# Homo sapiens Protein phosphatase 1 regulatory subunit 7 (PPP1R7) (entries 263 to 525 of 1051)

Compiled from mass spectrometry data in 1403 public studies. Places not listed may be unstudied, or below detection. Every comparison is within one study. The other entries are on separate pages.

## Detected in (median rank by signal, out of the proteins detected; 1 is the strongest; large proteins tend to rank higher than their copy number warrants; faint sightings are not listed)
SNU-387 cells [#1200 of 6300 (2 studies, 770 to 1700)]
glomeruli [#960 of 3800 (2 studies, 790 to 1100)]
293T cells (Homo sapiens with Severe acute respiratory syndrome coronavirus 2) [#1400 of 7600 (1 study)]
U2OS cells [#1100 of 5000 (19 studies, middle half 950 to 1400)]
HAP1 cells [#1300 of 7000 (12 studies, middle half 1200 to 1900)]
umbilical vein endothelial cells [#1100 of 5400 (5 studies, 860 to 1700)]
skull [#1000 of 4200 (2 studies)]
cerebral organoids [#1200 of 5700 (8 studies, middle half 1000 to 1300)]
kidney organoids [#970 of 3800 (2 studies, 790 to 1200)]
SH-SY5Y cells [#1400 of 7500 (13 studies, middle half 1200 to 1600)]
ovarian clear cell carcinoma cells [#1200 of 6100 (1 study)]
iPSC-derived podocytes [#920 of 3400 (1 study)]
SW620 cells [#1300 of 6500 (5 studies, 890 to 1500)]
urinary bladder [#880 of 3100 (2 studies, 440 to 1300)]
cultured breast cell line [#1300 of 6900 (1 study)]
dental pulp stem cells [#1100 of 4400 (1 study)]
colon mucosa [#980 of 3700 (4 studies, 770 to 1300)]
U-87 MG cells [#1200 of 5200 (4 studies, 500 to 1700)]
SK-N-BE(2)-C cells [#1100 of 4700 (1 study)]
T cells [#1000 of 3900 (6 studies, 600 to 1600)]
anus [#820 of 2600 (1 study)]
pancreatic tumor [#1200 of 5100 (4 studies, 980 to 1800)]
prostate cancer organoids [#1400 of 7100 (1 study)]
occipital cortex [#1000 of 3800 (1 study)]
Panc 10.05 cells [#1200 of 5500 (1 study)]
medial ganglionic eminence [#450 of 760 (1 study)]
osteoblasts [#1400 of 7100 (1 study)]
trigeminal ganglion [#780 of 2300 (1 study)]
jejunal enterocytes [#1300 of 6200 (1 study)]
skin-derived mast cells [#1000 of 4100 (1 study)]
mural thrombus [#680 of 1700 (1 study)]
bone marrow mesenchymal progenitor cells [#960 of 3500 (1 study)]
neural retina [#470 of 810 (1 study)]
HPNE cells [#1200 of 4900 (1 study)]
anterior lens capsule [#1200 of 5500 (1 study)]
esophagus [#860 of 2800 (6 studies, 120 to 1300)]
neural stem cells [#1500 of 8400 (2 studies, 1300 to 1700)]
liver sinusoidal endothelial cells [#1400 of 6800 (1 study)]
NP/inner annulus fibrosus [#520 of 990 (1 study)]
HT-1080 cells [#1200 of 5000 (5 studies, 880 to 2300)]
MDA-MB-436 cells [#670 of 1600 (1 study)]
MRC-5 cells [#980 of 3500 (3 studies, 750 to 1900)]
PeTa cells [#1000 of 3700 (1 study)]
NT2 cells [#1300 of 6100 (2 studies, 1000 to 1600)]
Flp-In 293 cells [#1500 of 7700 (1 study)]
striatum [#480 of 840 (1 study)]
endothelial colony forming cells [#1500 of 8300 (1 study)]
right ventricle myocardium [#860 of 2600 (1 study)]
myoblasts [#870 of 2700 (2 studies, 680 to 1100)]
colorectal tumor [#1100 of 4000 (5 studies, 810 to 1500)]
BT-20 cells [#1300 of 6000 (2 studies, 820 to 1800)]
HFF-1 cells (Homo sapiens with Human betaherpesvirus 5) [#1200 of 5100 (1 study)]
ovarian tumor [#1400 of 7300 (3 studies, 1000 to 1500)]
HEK293 Flp-In cells [#1500 of 8400 (1 study)]
MKL-1 cells (Homo sapiens with Merkel cell polyomavirus) [#1100 of 3900 (1 study)]
colon submucosa/wall [#920 of 3000 (1 study)]
DAOY cells [#1300 of 5900 (2 studies, 770 to 1800)]
CD4+ T cells [#1200 of 5200 (4 studies, 700 to 3300)]
glioblastoma [#990 of 3400 (8 studies, middle half 910 to 1600)]
subplate [#490 of 830 (1 study)]
AC16 cells (Homo sapiens with Severe acute respiratory syndrome coronavirus 2) [#1100 of 4400 (1 study)]
motor cortex [#940 of 3000 (1 study)]
hepatic progenitor cells [#990 of 3400 (1 study)]
VCaP cells [#1300 of 6300 (2 studies, 860 to 1800)]
SeAx cells [#1000 of 3500 (1 study)]
TEX cells [#1400 of 6800 (1 study)]
brown adipocytes [#950 of 3100 (1 study)]
colon [#1100 of 4300 (8 studies, middle half 810 to 1300)]
epidermis of skin equivalent [#1000 of 3700 (1 study)]
meninges [#910 of 2800 (2 studies, 880 to 940)]
lymph node [#780 of 2000 (1 study)]
platelets [#1000 of 3300 (6 studies, 810 to 1400)]
Huh-7 Lunet cells [#900 of 2700 (1 study)]
AsPC-1 cells [#1100 of 4000 (3 studies, 1100 to 2300)]
bone marrow plasma cells [#1200 of 4900 (2 studies, 600 to 1900)]
bone marrow [#1100 of 3800 (2 studies, 1000 to 1100)]
A2780 cells [#1400 of 6100 (4 studies, 1100 to 1800)]
dorsal subventricular zone [#490 of 770 (1 study)]
NCH82 cells [#890 of 2600 (1 study)]
mammary xenograft tumor (Homo sapiens with Mus musculus) [#1600 of 8100 (1 study)]
upper respiratory tract swabs (Homo sapiens with Severe acute respiratory syndrome coronavirus 2) [#610 of 1200 (1 study)]
retinal pigment epithelium [#1500 of 7100 (1 study)]
monocytes (Homo sapiens with Zika virus) [#940 of 2800 (1 study)]
LNCaP cells [#1400 of 6100 (6 studies, 950 to 1800)]
ML-2 cells [#1300 of 5800 (1 study)]
HL-60 cells [#1100 of 3800 (5 studies, 460 to 2000)]
primary hepatocytes [#1200 of 4900 (3 studies, 1100 to 1300)]
OCI-AML2 cells [#1300 of 5200 (2 studies, 960 to 1600)]
pancreatic cancer cell lines [#1000 of 3500 (1 study)]
HepG2 cells [#1400 of 6000 (20 studies, middle half 1100 to 1700)]
breast [#1200 of 4200 (4 studies, 1100 to 1700)]
WI-38 cells [#900 of 2500 (1 study)]
Merkel cell carcinoma xenograft tumor (Homo sapiens with Mus musculus) [#1800 of 11000 (1 study)]
naive pluripotent stem cells [#1200 of 4300 (1 study)]
stem cell-derived cerebral organoids [#1300 of 5600 (1 study)]
KARPAS-45 cells [#1000 of 3400 (1 study)]
HCC1937 cells [#1100 of 4100 (1 study)]
ReN-derived astrocytes [#860 of 2300 (1 study)]
AMO-1 cells [#1100 of 3900 (2 studies, 710 to 1500)]
SKM-1 cells [#1400 of 6000 (1 study)]
MOLM-13 cells [#1200 of 4800 (4 studies, 960 to 1900)]
skin mast cells [#970 of 2900 (1 study)]
subcutaneous adipose tissue [#1000 of 3100 (4 studies, 710 to 1300)]
BEAS-2B cells [#1300 of 5100 (2 studies, 1200 to 1300)]
adipose tissue mast cells [#980 of 3000 (1 study)]
MEL202 R625G-DEG cells [#1600 of 7900 (1 study)]
SKOV3-IP1 cells [#1400 of 6300 (1 study)]
SET-2 cells [#1400 of 5900 (1 study)]
blood neutrophils [#1100 of 3900 (8 studies, middle half 870 to 1300)]
monocytes [#990 of 3000 (3 studies, 870 to 1100)]
cervical squamous cell carcinoma cells [#1400 of 6300 (1 study)]
liver [#1200 of 4700 (19 studies, middle half 990 to 1600)]
BT-549 cells [#1400 of 5900 (4 studies, 590 to 1900)]
MCF-7 cells [#1200 of 4600 (30 studies, middle half 980 to 1500)]
Panc-1 cells [#1400 of 5600 (8 studies, middle half 1100 to 1700)]
ACH-3P cells [#930 of 2600 (1 study)]
AC16 cells [#1500 of 6500 (2 studies, 1200 to 1700)]
astrocytes [#1200 of 4000 (3 studies, 630 to 2200)]
SIG-M5 cells [#1400 of 5800 (1 study)]
tumor pericytes [#1400 of 5600 (1 study)]
SW1990 cells [#1500 of 7000 (1 study)]
pancreatic stellate cells [#940 of 2600 (2 studies, 640 to 1200)]
foreskin fibroblasts [#1000 of 3000 (3 studies, 830 to 1200)]
T-ALL cells [#1600 of 7500 (1 study)]
Ewing sarcoma cells [#1600 of 7300 (1 study)]
MCF7-TR cells [#1000 of 3100 (1 study)]
MCF10A cells [#1400 of 6000 (8 studies, middle half 1300 to 2100)]
Ewing sarcoma xenograft tumors (Homo sapiens with Mus musculus) [#1400 of 5600 (1 study)]
pancreatic neuroendocrine neoplasm [#1500 of 7000 (1 study)]
ovary [#1100 of 3600 (2 studies, 970 to 1200)]
HepaRG cells [#890 of 2300 (2 studies, 860 to 910)]
LPS141 cells [#1500 of 6600 (1 study)]
blood platelets [#940 of 2600 (4 studies, 700 to 1600)]
pancreatic tumor stroma [#810 of 1900 (1 study)]
Ramos cells [#1200 of 4500 (5 studies, 800 to 1600)]
myoblasts (Homo sapiens with Zika virus) [#1100 of 3300 (1 study)]
myotubes [#1100 of 3500 (2 studies, 790 to 1400)]
infrarenal aorta [#900 of 2300 (1 study)]
skin [#1000 of 3200 (12 studies, middle half 880 to 1100)]
limbal epithelial stem cells [#1200 of 4100 (1 study)]
internal thoracic artery endothelial cells [#1000 of 3000 (1 study)]
MAST109 cells [#1700 of 8700 (1 study)]
choroid plexus organoids [#1500 of 6300 (1 study)]
C1R cells [#890 of 2200 (1 study)]
mesenchymal stem cells [#1300 of 4800 (4 studies, 1100 to 1900)]
honeycomb cyst airway [#1100 of 3500 (1 study)]
hematopoietic stem cells [#1100 of 3500 (1 study)]
kidney cortex [#1100 of 3100 (3 studies, 400 to 1100)]
meibomian gland carcinoma cells [#1200 of 3800 (1 study)]
Hs 578T cells [#1400 of 5600 (2 studies, 790 to 2000)]
bone marrow reticulocytes [#790 of 1700 (1 study)]
KGN cells [#1200 of 4100 (3 studies, 1200 to 1400)]
SCC-25 cells [#1100 of 3300 (1 study)]
HaCaT cells [#1200 of 3900 (7 studies, 1000 to 2100)]
drain fluid [#730 of 1500 (1 study)]
ileum [#1100 of 3500 (1 study)]
liver metastasis [#1600 of 7000 (1 study)]
duodenum [#740 of 1500 (1 study)]
Mast97 cells [#1800 of 8700 (1 study)]
urothelial cells (Homo sapiens with BK polyomavirus) [#1700 of 7500 (1 study)]
coronary artery [#570 of 880 (1 study)]
BT40 cells [#1300 of 4600 (1 study)]
CD34+ bone marrow cells [#1200 of 4100 (1 study)]
peripheral blood leukemia cells [#1400 of 5600 (3 studies, 1400 to 1500)]
SNU-423 cells [#1600 of 6600 (1 study)]
AML cells [#1500 of 5800 (4 studies, 900 to 2100)]
Mono-Mac-6 cells [#1500 of 6000 (1 study)]
H226 cells [#1100 of 3100 (1 study)]
HFFF-TERT fibroblasts [#1600 of 6900 (2 studies, 1400 to 1800)]
GP2d cells [#1500 of 6200 (1 study)]
A1847 cells [#1300 of 4400 (1 study)]
LS174T cells [#1300 of 4700 (2 studies, 1200 to 1400)]
urothelial cells [#1700 of 7500 (1 study)]
KCNR cells [#1800 of 8700 (1 study)]
mature monocyte-derived dendritic cells [#1200 of 3800 (1 study)]
MM.1S cells [#1500 of 5600 (8 studies, middle half 1400 to 1700)]
granulosa cells [#1200 of 4000 (4 studies, 960 to 1600)]
macrophages [#1200 of 3600 (2 studies, 720 to 1600)]
bronchial epithelial cells (Homo sapiens with Severe acute respiratory syndrome-related coronavirus) [#1400 of 5400 (1 study)]
SW480 cells [#1600 of 6900 (7 studies, 930 to 3000)]
EOL-1 cells [#1500 of 5900 (1 study)]
luminal progenitor cells [#1500 of 5800 (1 study)]
MM6 cells [#1500 of 5900 (1 study)]
C3A cells [#1200 of 3400 (1 study)]
KMS-34 cells [#1300 of 4700 (1 study)]
HEK293T cells [#1400 of 5300 (45 studies, middle half 1100 to 1800)]
femoral artery [#1200 of 3600 (1 study)]
skeletal muscle [#910 of 2100 (14 studies, middle half 800 to 1100)]
parietal cortex [#1200 of 3700 (1 study)]
786-O cells [#800 of 1600 (1 study)]
iPSC-derived midbrain progenitor cells [#1600 of 6700 (1 study)]
intervertebral disc [#740 of 1400 (1 study)]
HUVEC-CS cells [#1500 of 5900 (1 study)]
lung [#1300 of 4000 (8 studies, middle half 1200 to 1400)]
aortic endothelial cells [#1600 of 6100 (2 studies, 1400 to 1700)]
HEL cells [#1500 of 5500 (1 study)]
T24 cells [#1300 of 4400 (4 studies, 1100 to 1600)]
cerebellar white matter [#600 of 890 (1 study)]
Huh7 cells (Homo sapiens with Severe acute respiratory syndrome coronavirus 2) [#1500 of 5900 (2 studies, 1400 to 1700)]
circulating osteoprogenitor cells [#1100 of 2900 (1 study)]
adrenal medulla [#990 of 2400 (1 study)]
293T cells [#1500 of 5400 (2 studies, 1400 to 1600)]
cancer cell lines [#1700 of 6900 (2 studies, 1400 to 1900)]
SK-OV-3 cells [#1300 of 3900 (5 studies, 610 to 1300)]
SK-MEL-28 cells [#2100 of 11000 (1 study)]
LOUCY cells [#1200 of 3600 (1 study)]
RPMI-8226 cells [#1600 of 6200 (2 studies, 1400 to 1800)]
transplanted colon organoids [#1400 of 4700 (1 study)]
carotid artery [#940 of 2200 (1 study)]
NALM-6 cells [#1800 of 8100 (1 study)]
brain organoids (Homo sapiens with Oropouche virus) [#1500 of 5200 (1 study)]
CCRF-CEM cells [#1200 of 3600 (1 study)]
N/TERT keratinocytes [#1400 of 4700 (1 study)]
glioma stem cells [#1900 of 8500 (2 studies, 1400 to 2400)]
peripheral blood AML blasts [#1500 of 5500 (1 study)]
LGG275 astrocytoma cells [#1500 of 5300 (1 study)]
epithelium overlying fibroblastic foci [#1000 of 2500 (1 study)]
BLM cells [#1800 of 7700 (1 study)]
bone marrow mesenchymal stromal cells [#1400 of 4800 (2 studies, 1100 to 1700)]
SK-N-BE(2) cells (Homo sapiens with Human alphaherpesvirus 3) [#1500 of 5600 (1 study)]
Huh7 cells [#1700 of 7300 (10 studies, middle half 1500 to 2400)]
pancreatic ductal adenocarcinoma xenograft (Homo sapiens with Mus musculus) [#1100 of 2800 (1 study)]
MIA PaCa-2 cells [#1500 of 5200 (11 studies, middle half 1300 to 1800)]
AGS cells [#1500 of 5300 (3 studies, 1400 to 2200)]
HEK293 cells [#1600 of 5700 (50 studies, middle half 1300 to 1900)]
HCCLM3 cells [#1600 of 5800 (1 study)]
bronchial epithelial cells (Homo sapiens with Severe acute respiratory syndrome coronavirus 2) [#1500 of 5400 (1 study)]
brainstem organoids [#1100 of 3000 (1 study)]
OCI-AML5 cells [#1600 of 5900 (1 study)]
dermal interstitial fluid [#740 of 1300 (1 study)]
MDA-MB-468 cells [#1600 of 5600 (5 studies, 860 to 1900)]
KG-1 cells [#1600 of 6000 (1 study)]
cortical neurons [#970 of 2200 (1 study)]
HFFF-TERT fibroblasts (Homo sapiens with Human betaherpesvirus 5) [#1700 of 7000 (2 studies, 1500 to 2000)]
pluripotent stem cells [#1600 of 5600 (1 study)]
Kasumi-1 cells [#1400 of 4500 (3 studies, 830 to 2300)]
HCT116 cells [#1500 of 5400 (31 studies, middle half 1300 to 1800)]
HFFF-TERT fibroblasts (Homo sapiens with Vaccinia virus) [#1700 of 6900 (2 studies, 1500 to 2000)]
KURAMOCHI cells [#1500 of 5100 (1 study)]
urothelial tumoroids [#1300 of 3800 (1 study)]
neuroepithelial stem cells [#1200 of 3200 (1 study)]
THP-1 cells [#1400 of 4400 (20 studies, middle half 1100 to 1600)]
SU.86.86 cells [#1900 of 7900 (1 study)]
stratum corneum [#1300 of 3500 (1 study)]
Huh1 cells [#1600 of 5900 (2 studies)]
HEL92.1.7 cells [#1600 of 5800 (1 study)]
Burkitt lymphoma tumor [#1500 of 4900 (1 study)]
RKO cells [#1600 of 5600 (8 studies, middle half 1400 to 1800)]
tumor [#1700 of 6200 (1 study)]
keratinocytes [#1400 of 4100 (6 studies, 860 to 1700)]
sonicate fluid [#1100 of 2700 (1 study)]
H1688 cells [#990 of 2200 (1 study)]
BeWo b30 cells [#1400 of 4000 (1 study)]
cultured cancer cells [#2000 of 8300 (1 study)]
JHOC-5 cells [#1800 of 6900 (2 studies, 1600 to 2000)]
SK-MEL-147 cells [#1900 of 8000 (1 study)]
pelvis bone marrow [#1600 of 5500 (1 study)]
CHME3 cells [#1300 of 3800 (1 study)]
tonsil [#1500 of 5000 (1 study)]
RD cells [#1900 of 7700 (2 studies, 1600 to 2200)]
HPAF-II cells [#1100 of 2700 (3 studies, 880 to 1300)]
ARPE-19 cells [#1700 of 6600 (2 studies, 1200 to 2300)]
OE33 cells [#1500 of 4600 (2 studies, 1400 to 1500)]